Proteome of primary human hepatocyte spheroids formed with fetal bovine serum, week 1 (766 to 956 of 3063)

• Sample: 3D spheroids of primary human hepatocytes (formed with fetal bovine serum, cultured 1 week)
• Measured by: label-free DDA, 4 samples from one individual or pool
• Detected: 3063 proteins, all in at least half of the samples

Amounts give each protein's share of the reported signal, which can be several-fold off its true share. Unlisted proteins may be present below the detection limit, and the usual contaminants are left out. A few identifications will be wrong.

| rank | symbol | accession | protein name | amount (%) |
| --- | --- | --- | --- | --- |
| 766 | UFM1 | P61960 | Ubiquitin-fold modifier 1 | 0.023 |
| 767 | CYC1 | P08574 | Cytochrome c1, heme protein, mitochondrial | 0.023 |
| 768 | HDAC6 | Q9UBN7 | Protein deacetylase HDAC6 | 0.023 |
| 769 | TRAP1 | Q12931 | Heat shock protein 75 kDa, mitochondrial | 0.023 |
| 770 | NDUFA5 | Q16718 | NADH dehydrogenase [ubiquinone] 1 alpha subcomplex subunit 5 | 0.023 |
| 771 | UBE2N | P61088 | Ubiquitin-conjugating enzyme E2 N | 0.023 |
| 772 | SLC39A14 | Q15043 | Metal cation symporter ZIP14 | 0.023 |
| 773 | VARS1 | P26640 | Valine--tRNA ligase | 0.023 |
| 774 | SYNCRIP | O60506 | Heterogeneous nuclear ribonucleoprotein Q | 0.023 |
| 775 | UGT2B10 | P36537 | UDP-glucuronosyltransferase 2B10 | 0.022 |
| 776 | B2M | P61769 | Beta-2-microglobulin | 0.022 |
| 777 | EZR | P15311 | Ezrin | 0.022 |
| 778 | PARP1 | P09874 | Poly [ADP-ribose] polymerase 1 | 0.022 |
| 779 | AP2A2 | O94973 | AP-2 complex subunit alpha-2 | 0.022 |
| 780 | RANBP2 | P49792 | E3 SUMO-protein ligase RanBP2 | 0.022 |
| 781 | SLC25A11 | Q02978 | Mitochondrial 2-oxoglutarate/malate carrier protein | 0.022 |
| 782 | RNH1 | P13489 | Ribonuclease inhibitor | 0.022 |
| 783 | COPA | P53621 | Coatomer subunit alpha | 0.022 |
| 784 | RPL24 | P83731 | Large ribosomal subunit protein eL24 | 0.022 |
| 785 | PEPD | P12955 | Xaa-Pro dipeptidase | 0.022 |
| 786 | RAB1A | P62820 | Ras-related protein Rab-1A | 0.022 |
| 787 | GNG12 | Q9UBI6 | Guanine nucleotide-binding protein G(I)/G(S)/G(O) subunit gamma-12 | 0.022 |
| 788 | ABCC2 | Q92887 | ATP-binding cassette sub-family C member 2 | 0.022 |
| 789 | ADI1 | Q9BV57 | Acireductone dioxygenase | 0.022 |
| 790 | RPL19 | P84098 | Large ribosomal subunit protein eL19 | 0.022 |
| 791 | CALD1 | Q05682 | Caldesmon | 0.022 |
| 792 | HDHD3 | Q9BSH5 | Haloacid dehalogenase-like hydrolase domain-containing protein 3 | 0.022 |
| 793 | MYDGF | Q969H8 | Myeloid-derived growth factor | 0.022 |
| 794 | SEC22B | O75396 | Vesicle-trafficking protein SEC22b | 0.022 |
| 795 | ASPH | Q12797 | Aspartyl/asparaginyl beta-hydroxylase | 0.022 |
| 796 | BZW1 | Q7L1Q6 | eIF5-mimic protein 2 | 0.022 |
| 797 | SEPTIN7 | Q16181 | Septin-7 | 0.022 |
| 798 | SCLY | Q96I15 | Selenocysteine lyase | 0.022 |
| 799 | AP1B1 | Q10567 | AP-1 complex subunit beta-1 | 0.022 |
| 800 | PHYH | O14832 | Phytanoyl-CoA dioxygenase, peroxisomal | 0.022 |
| 801 | SDHC | Q99643 | Succinate dehydrogenase cytochrome b560 subunit, mitochondrial | 0.022 |
| 802 | ATP5MJ | P56378 | ATP synthase F(0) complex subunit j, mitochondrial | 0.021 |
| 803 | SEC14L2 | O76054 | SEC14-like protein 2 | 0.021 |
| 804 | UBE2D3/UBE2D2 | P61077 | Ubiquitin-conjugating enzyme E2 D3 | 0.021 |
| 805 | VCL | P18206 | Vinculin | 0.021 |
| 806 | PSMD11 | O00231 | 26S proteasome non-ATPase regulatory subunit 11 | 0.021 |
| 807 | MGST3 | O14880 | Glutathione S-transferase 3, mitochondrial | 0.021 |
| 808 | ARPC1B | O15143 | Actin-related protein 2/3 complex subunit 1B | 0.021 |
| 809 | ATP6V1B2 | P21281 | V-type proton ATPase subunit B, brain isoform | 0.021 |
| 810 | BTF3 | P20290 | Transcription factor BTF3 | 0.021 |
| 811 | ARCN1 | P48444 | Coatomer subunit delta | 0.021 |
| 812 | DNM2 | P50570 | Dynamin-2 | 0.021 |
| 813 | ARF6 | P62330 | ADP-ribosylation factor 6 | 0.021 |
| 814 | EIF2A | Q9BY44 | Eukaryotic translation initiation factor 2A | 0.021 |
| 815 | ATIC | P31939 | Bifunctional purine biosynthesis protein ATIC | 0.021 |
| 816 | ASGR1 | P07306 | Asialoglycoprotein receptor 1 | 0.021 |
| 817 | CPPED1 | Q9BRF8 | Serine/threonine-protein phosphatase CPPED1 | 0.021 |
| 818 | CAND1 | Q86VP6 | Cullin-associated NEDD8-dissociated protein 1 | 0.021 |
| 819 | RPS5 | P46782 | Small ribosomal subunit protein uS7 | 0.021 |
| 820 | PITRM1 | Q5JRX3 | Presequence protease, mitochondrial | 0.021 |
| 821 | RAB7A | P51149 | Ras-related protein Rab-7a | 0.021 |
| 822 | SARS1 | P49591 | Serine--tRNA ligase, cytoplasmic | 0.021 |
| 823 | GFPT1 | Q06210 | Glutamine--fructose-6-phosphate aminotransferase [isomerizing] 1 | 0.021 |
| 824 | AP2B1 | P63010 | AP-2 complex subunit beta | 0.021 |
| 825 | TPT1 | P13693 | Translationally-controlled tumor protein | 0.021 |
| 826 | NBAS | A2RRP1 | NBAS subunit of NRZ tethering complex | 0.02 |
| 827 | C8orf82 | Q6P1X6 | UPF0598 protein C8orf82 | 0.02 |
| 828 | BHMT2 | Q9H2M3 | S-methylmethionine--homocysteine S-methyltransferase BHMT2 | 0.02 |
| 829 | RTCB | Q9Y3I0 | RNA-splicing ligase RtcB homolog | 0.02 |
| 830 | POP1 | Q99575 | Ribonucleases P/MRP protein subunit POP1 | 0.02 |
| 831 | HEXB | P07686 | Beta-hexosaminidase subunit beta | 0.02 |
| 832 | S100A16 | Q96FQ6 | Protein S100-A16 | 0.02 |
| 833 | ARHGDIA | P52565 | Rho GDP-dissociation inhibitor 1 | 0.02 |
| 834 | CREG1 | O75629 | Protein CREG1 | 0.02 |
| 835 | NAP1L1 | P55209 | Nucleosome assembly protein 1-like 1 | 0.02 |
| 836 | PGM3 | O95394 | Phosphoacetylglucosamine mutase | 0.02 |
| 837 | MMAA | Q8IVH4 | Methylmalonic aciduria type A protein, mitochondrial | 0.02 |
| 838 | PSMB6 | P28072 | Proteasome subunit beta type-6 | 0.02 |
| 839 | HSD17B8 | Q92506 | (3R)-3-hydroxyacyl-CoA dehydrogenase | 0.02 |
| 840 | HSD17B2 | P37059 | 17-beta-hydroxysteroid dehydrogenase type 2 | 0.02 |
| 841 | YWHAH | Q04917 | 14-3-3 protein eta | 0.02 |
| 842 | BCKDHA | P12694 | 2-oxoisovalerate dehydrogenase subunit alpha, mitochondrial | 0.02 |
| 843 | RPL13A | P40429 | Large ribosomal subunit protein uL13 | 0.02 |
| 844 | HACD3 | Q9P035 | Very-long-chain (3R)-3-hydroxyacyl-CoA dehydratase 3 | 0.02 |
| 845 | ACAD9 | Q9H845 | Complex I assembly factor ACAD9, mitochondrial | 0.02 |
| 846 | H6PD | O95479 | GDH/6PGL endoplasmic bifunctional protein | 0.02 |
| 847 | DLAT | P10515 | Dihydrolipoyllysine-residue acetyltransferase component of pyruvate dehydrogenase complex, mitochondrial | 0.02 |
| 848 | MCEE | Q96PE7 | Methylmalonyl-CoA epimerase, mitochondrial | 0.02 |
| 849 | PXMP2 | Q9NR77 | Peroxisomal membrane protein 2 | 0.02 |
| 850 | LYPLA1 | O75608 | Acyl-protein thioesterase 1 | 0.02 |
| 851 | APEX1 | P27695 | DNA repair nuclease/redox regulator APEX1 | 0.02 |
| 852 | ABRACL | Q9P1F3 | Costars family protein ABRACL | 0.02 |
| 853 | SEC61A1 | P61619 | Protein transport protein Sec61 subunit alpha isoform 1 | 0.02 |
| 854 | DNAJA2 | O60884 | DnaJ homolog subfamily A member 2 | 0.02 |
| 855 | RPS21 | P63220 | Small ribosomal subunit protein eS21 | 0.02 |
| 856 | FUCA2 | Q9BTY2 | Plasma alpha-L-fucosidase | 0.02 |
| 857 | CAPZB | P47756 | F-actin-capping protein subunit beta | 0.02 |
| 858 | SERPINB1 | P30740 | Leukocyte elastase inhibitor | 0.02 |
| 859 | EIF4A2 | Q14240 | Eukaryotic initiation factor 4A-II | 0.02 |
| 860 | RAB14 | P61106 | Ras-related protein Rab-14 | 0.019 |
| 861 | ATOX1 | O00244 | Copper transport protein ATOX1 | 0.019 |
| 862 | COPB2 | P35606 | Coatomer subunit beta' | 0.019 |
| 863 | DDX46 | Q7L014 | Probable ATP-dependent RNA helicase DDX46 | 0.019 |
| 864 | LTA4H | P09960 | Leukotriene A-4 hydrolase | 0.019 |
| 865 | RHOC | P08134 | Rho-related GTP-binding protein RhoC | 0.019 |
| 866 | DNAJA1 | P31689 | DnaJ homolog subfamily A member 1 | 0.019 |
| 867 | RPL35A | P18077 | Large ribosomal subunit protein eL33 | 0.019 |
| 868 | MOGS | Q13724 | Mannosyl-oligosaccharide glucosidase | 0.019 |
| 869 | GFM1 | Q96RP9 | Elongation factor G, mitochondrial | 0.019 |
| 870 | PPP1CA | P62136 | Serine/threonine-protein phosphatase PP1-alpha catalytic subunit | 0.019 |
| 871 | HSD3B7 | Q9H2F3 | 3 beta-hydroxysteroid dehydrogenase type 7 | 0.019 |
| 872 | PPP2CA | P67775 | Serine/threonine-protein phosphatase 2A catalytic subunit alpha isoform | 0.019 |
| 873 | KMO | O15229 | Kynurenine 3-monooxygenase | 0.019 |
| 874 | ANP32A | P39687 | Acidic leucine-rich nuclear phosphoprotein 32 family member A | 0.019 |
| 875 | ARPC4 | P59998 | Actin-related protein 2/3 complex subunit 4 | 0.019 |
| 876 | DPM1 | O60762 | Dolichol-phosphate mannosyltransferase subunit 1 | 0.019 |
| 877 | MPC1 | Q9Y5U8 | Mitochondrial pyruvate carrier 1 | 0.019 |
| 878 | PON3 | Q15166 | Serum paraoxonase/lactonase 3 | 0.019 |
| 879 | TIMM50 | Q3ZCQ8 | Mitochondrial import inner membrane translocase subunit TIM50 | 0.019 |
| 880 | UGT1A3 | P35503 | UDP-glucuronosyltransferase 1A3 | 0.019 |
| 881 | NDUFS2 | O75306 | NADH dehydrogenase [ubiquinone] iron-sulfur protein 2, mitochondrial | 0.019 |
| 882 | PCYT2 | Q99447 | Ethanolamine-phosphate cytidylyltransferase | 0.019 |
| 883 | RPL10 | P27635 | Large ribosomal subunit protein uL16 | 0.019 |
| 884 | GLB1 | P16278 | Beta-galactosidase | 0.019 |
| 885 | TTLL12 | Q14166 | Tubulin--tyrosine ligase-like protein 12 | 0.019 |
| 886 | ST13/ST13P5/ST13P4 | P50502 | Hsc70-interacting protein | 0.019 |
| 887 | SF3B1 | O75533 | Splicing factor 3B subunit 1 | 0.019 |
| 888 | SRP14 | P37108 | Signal recognition particle 14 kDa protein | 0.019 |
| 889 | SRSF3 | P84103 | Serine/arginine-rich splicing factor 3 | 0.018 |
| 890 | NDRG2 | Q9UN36 | Protein NDRG2 | 0.018 |
| 891 | CAPNS1 | P04632 | Calpain small subunit 1 | 0.018 |
| 892 | PDLIM5 | Q96HC4 | PDZ and LIM domain protein 5 | 0.018 |
| 893 | SAR1A | Q9NR31 | Small COPII coat GTPase SAR1A | 0.018 |
| 894 | DARS1 | P14868 | Aspartate--tRNA ligase, cytoplasmic | 0.018 |
| 895 | SRSF5 | Q13243 | Serine/arginine-rich splicing factor 5 | 0.018 |
| 896 | MRPL12 | P52815 | Large ribosomal subunit protein bL12m | 0.018 |
| 897 | ATL3 | Q6DD88 | Atlastin-3 | 0.018 |
| 898 | RDH11 | Q8TC12 | Retinol dehydrogenase 11 | 0.018 |
| 899 | HTRA1 | Q92743 | Serine protease HTRA1 | 0.018 |
| 900 | NUDT6 | P53370 | Nucleoside diphosphate-linked moiety X motif 6 | 0.018 |
| 901 | SERPINE1 | P05121 | Plasminogen activator inhibitor 1 | 0.018 |
| 902 | DDX1 | Q92499 | ATP-dependent RNA helicase DDX1 | 0.018 |
| 903 | CTNND1 | O60716 | Catenin delta-1 | 0.018 |
| 904 | DIABLO | Q9NR28 | Diablo IAP-binding mitochondrial protein | 0.018 |
| 905 | AKR7A2 | O43488 | Aflatoxin B1 aldehyde reductase member 2 | 0.018 |
| 906 | VAPB | O95292 | Vesicle-associated membrane protein-associated protein B/C | 0.018 |
| 907 | PSMD7 | P51665 | 26S proteasome non-ATPase regulatory subunit 7 | 0.018 |
| 908 | PTGES2 | Q9H7Z7 | Prostaglandin E synthase 2 | 0.018 |
| 909 | ANXA11 | P50995 | Annexin A11 | 0.018 |
| 910 | PLG | P00747 | Plasminogen | 0.018 |
| 911 | SSB | P05455 | Lupus La protein | 0.018 |
| 912 | ERLIN2 | O94905 | Erlin-2 | 0.018 |
| 913 | HOGA1 | Q86XE5 | 4-hydroxy-2-oxoglutarate aldolase, mitochondrial | 0.018 |
| 914 | CYB5B | O43169 | Cytochrome b5 type B | 0.018 |
| 915 | SLC25A15 | Q9Y619 | Mitochondrial ornithine transporter 1 | 0.018 |
| 916 | CTNNB1 | P35222 | Catenin beta-1 | 0.018 |
| 917 | PCK1 | P35558 | Phosphoenolpyruvate carboxykinase, cytosolic [GTP] | 0.018 |
| 918 | ITIH1 | P19827 | Inter-alpha-trypsin inhibitor heavy chain H1 | 0.018 |
| 919 | PSMC6 | P62333 | 26S proteasome regulatory subunit 10B | 0.018 |
| 920 | ILF2 | Q12905 | Interleukin enhancer-binding factor 2 | 0.018 |
| 921 | NUCB1 | Q02818 | Nucleobindin-1 | 0.018 |
| 922 | SFXN3 | Q9BWM7 | Sideroflexin-3 | 0.018 |
| 923 | COASY | Q13057 | Bifunctional coenzyme A synthase | 0.018 |
| 924 | DYNLL2 | Q96FJ2 | Dynein light chain 2, cytoplasmic | 0.018 |
| 925 | DPP4 | P27487 | Dipeptidyl peptidase 4 | 0.018 |
| 926 | ITIH3 | Q06033 | Inter-alpha-trypsin inhibitor heavy chain H3 | 0.018 |
| 927 | DNPH1 | O43598 | 5-hydroxymethyl-dUMP N-hydrolase | 0.018 |
| 928 | AARSD1 | Q9BTE6 | Alanyl-tRNA editing protein Aarsd1 | 0.018 |
| 929 | SUB1 | P53999 | Activated RNA polymerase II transcriptional coactivator p15 | 0.017 |
| 930 | CYP2D6/CYP2D7 | P10635 | Cytochrome P450 2D6 | 0.017 |
| 931 | ADK | P55263 | Adenosine kinase | 0.017 |
| 932 | TIMM13 | Q9Y5L4 | Mitochondrial import inner membrane translocase subunit Tim13 | 0.017 |
| 933 | DHX9 | Q08211 | ATP-dependent RNA helicase A | 0.017 |
| 934 | F2 | P00734 | Prothrombin | 0.017 |
| 935 | MAP4 | P27816 | Microtubule-associated protein 4 | 0.017 |
| 936 | CTH | P32929 | Cystathionine gamma-lyase | 0.017 |
| 937 | HMGB1/HMGB1P1 | P09429 | High mobility group protein B1 | 0.017 |
| 938 | SLC25A22 | Q9H936 | Mitochondrial glutamate carrier 1 | 0.017 |
| 939 | EIF3M | Q7L2H7 | Eukaryotic translation initiation factor 3 subunit M | 0.017 |
| 940 | UGT1A9/UGT1A8/UGT1A10 | O60656 | UDP-glucuronosyltransferase 1A9 | 0.017 |
| 941 | GBA3 | Q9H227 | Cytosolic beta-glucosidase | 0.017 |
| 942 | COPG1 | Q9Y678 | Coatomer subunit gamma-1 | 0.017 |
| 943 | HLA-C | P10321 | HLA class I histocompatibility antigen, C alpha chain | 0.017 |
| 944 | GCSH | P23434 | Glycine cleavage system H protein, mitochondrial | 0.017 |
| 945 | GLRX | P35754 | Glutaredoxin-1 | 0.017 |
| 946 | GDA | Q9Y2T3 | Guanine deaminase | 0.017 |
| 947 | FKBP11 | Q9NYL4 | Peptidyl-prolyl cis-trans isomerase FKBP11 | 0.017 |
| 948 | EML4 | Q9HC35 | Echinoderm microtubule-associated protein-like 4 | 0.017 |
| 949 | ABHD10 | Q9NUJ1 | Palmitoyl-protein thioesterase ABHD10, mitochondrial | 0.017 |
| 950 | PRODH2 | Q9UF12 | Hydroxyproline dehydrogenase | 0.017 |
| 951 | H2AC11/H2AC14/H2AJ/… | P0C0S8 | Histone H2A type 1 | 0.017 |
| 952 | DBT | P11182 | Lipoamide acyltransferase component of branched-chain alpha-keto acid dehydrogenase complex, mitochondrial | 0.017 |
| 953 | TBCA | O75347 | Tubulin-specific chaperone A | 0.017 |
| 954 | SIGMAR1 | Q99720 | Sigma non-opioid intracellular receptor 1 | 0.017 |
| 955 | STEAP3 | Q658P3 | Metalloreductase STEAP3 | 0.017 |
| 956 | LSS | P48449 | Lanosterol synthase | 0.017 |